# Homo sapiens RHOXF2, Rhox homeobox family member 2

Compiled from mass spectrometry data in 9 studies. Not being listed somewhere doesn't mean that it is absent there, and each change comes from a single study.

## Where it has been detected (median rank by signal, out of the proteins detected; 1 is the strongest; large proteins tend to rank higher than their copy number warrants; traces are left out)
- K562 cells  no. 1800 of 5600 (7 studies, 920 to 5000)
- NB4 cells  no. 2200 of 6000 (1 study)
- EOL-1 cells  no. 2500 of 5900 (1 study)
- Mono-Mac-6 cells  no. 2900 of 6000 (1 study)
- ML-2 cells  no. 3400 of 5800 (1 study)
- MM6 cells  no. 3700 of 5900 (1 study)

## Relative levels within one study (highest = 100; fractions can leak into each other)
- NB4 cells 100, EOL-1 cells 78, Mono-Mac-6 cells 59, ML-2 cells 43, down to OCI-AML2 cells 7
- K562 cells 100

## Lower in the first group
- lysosomes isolated by Lyso-IP from human K562 CRISPRi cells (total lysosomal extract); ATP6V1E1 knockdown vs non-targeting control: 1.3x (n=3)